## Homo sapiens SLC47A1 – Multidrug and toxin extrusion protein 1 [Q96FL8]

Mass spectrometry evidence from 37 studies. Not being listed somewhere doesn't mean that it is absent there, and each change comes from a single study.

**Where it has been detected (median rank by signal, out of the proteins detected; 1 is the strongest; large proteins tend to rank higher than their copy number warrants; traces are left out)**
granulosa cells: #1200 of 4000 (4 studies, 700 to 2900)
meningioma: #1200 of 2100 (1 study)
kidney: #1900 of 5400 (2 studies, 1700 to 2100)
kidney cortex: #2600 of 4600 (2 studies, 1600 to 3500)
hepatocytes: #2800 of 5100 (1 study)
A549 cells: #3800 of 9300 (3 studies, 2100 to 6400)
kidney tubules: #3200 of 5000 (1 study)
kidney tubulointerstitium: #3800 of 6800 (1 study)
NCI-H929 cells: #4900 of 8500 (1 study)
HepG2 cells: #4600 of 7200 (5 studies, 1600 to 5400)
Flp-In T-REx 293 cells: #5200 of 8300 (1 study)
HEK293 cells: #5000 of 7100 (1 study)
T-REx-293 cells: #6000 of 8900 (1 study)
iPSC-derived cardiomyocytes: #7200 of 11000 (1 study)

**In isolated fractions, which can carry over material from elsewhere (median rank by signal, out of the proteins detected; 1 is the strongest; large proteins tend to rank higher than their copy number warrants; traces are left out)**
A549 cells, late endosomes (Homo sapiens with Influenza A virus): #1600 of 7200 (1 study)
A549 cells, early endosomes (Homo sapiens with Influenza A virus): #1800 of 7400 (1 study)

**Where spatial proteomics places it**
plasma membrane: Flp-In 293 cells, U251 cells, HEK293 cells, A549 cells

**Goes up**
human Ff-I01 iPSCs differentiated into hepatocyte-like cells in 2D culture; day 4 of differentiation vs day 0 iPSCs: 4x (n=2)
human Ff-I01 iPSCs differentiated into hepatocyte-like cells in 2D culture; day 7 of differentiation vs day 0 iPSCs: 2.3x (n=3)
human Ff-I01 iPSCs differentiated into hepatocyte-like cells in 2D culture; day 9 of differentiation vs day 0 iPSCs: 2.2x (n=3)
human Ff-I01 iPSCs differentiated into hepatocyte-like cells in 2D culture; day 11 of differentiation vs day 0 iPSCs: 2.2x (n=3); this study has 3 more such comparisons
human SH-SY5Y neuroblastoma cells; FT671 vs DMSO, undifferentiated: quantified only in Undiff FT671 (n=3)

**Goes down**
early-stage non-small cell lung cancer tumours; squamous cell carcinoma vs adenocarcinoma: 1.5x (n=32)
early-stage non-small cell lung cancer tumours; large cell neuroendocrine carcinoma vs adenocarcinoma: 1.5x (n=10)
human induced pluripotent stem cell-derived retinal pigment epithelium monolayers; 12 h after enzymatic dissociation vs undissociated monolayer: 1.6x (n=3)
human induced pluripotent stem cell-derived retinal pigment epithelium monolayers; 48 h after enzymatic dissociation vs undissociated monolayer: 1.7x (n=3)
in vitro differentiated human SGBS adipocytes; 10 µM TBBPA vs DMSO (8 days): 3.8x (n=4)
in vitro differentiated human SGBS adipocytes; 10 µM TBBPS vs DMSO (8 days): 1.6x (n=4)
human U251 glioblastoma cells under continuous temozolomide treatment; temozolomide for 6 days vs untreated: 1.8x (n=5)
human U251 glioblastoma cells under continuous temozolomide treatment; temozolomide for 10 days vs untreated: 2.6x (n=5)
human U251 glioblastoma cells under continuous temozolomide treatment; temozolomide for 13 days vs untreated: 3.7x (n=5)
human U251 glioblastoma cells under continuous temozolomide treatment; temozolomide for 21 days vs untreated: 2x (n=5)

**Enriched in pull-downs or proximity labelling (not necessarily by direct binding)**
anti-FLAG pull-downs from human Huh7 cells expressing FLAG-tagged dengue virus envelope protein; wild-type envelope pull-down vs control pull-down: quantified only in Huh7 WT E (n=3)
anti-FLAG pull-downs from human Huh7 cells expressing FLAG-tagged dengue virus envelope protein; E273T envelope pull-down vs control pull-down: quantified only in Huh7 E273T (n=3)

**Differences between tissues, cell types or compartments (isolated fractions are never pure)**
Homo sapiens; hepatic stellate cells vs hepatocytes: quantified only in Hepatocytes (n=3)
Homo sapiens; liver sinusoidal endothelial cells vs hepatocytes: quantified only in Hepatocytes (n=3)